# RHTO_05114 – Secretory lipase, Rhodotorula toruloides

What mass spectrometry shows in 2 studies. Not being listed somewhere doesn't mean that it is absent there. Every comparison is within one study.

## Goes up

  xylose vs glucose as sole carbon source — Rhodotorula toruloides CBS 14 cells grown in batch bioreactor cultures under nitrogen limitation — 2x (n=3)
  120 h stationary phase vs 48 h exponential phase — Rhodotorula toruloides cells grown on xylose in batch bioreactors — 2.4x (n=3)
  168 h late stationary phase vs 48 h exponential phase — Rhodotorula toruloides cells grown on xylose in batch bioreactors — 3.3x (n=3)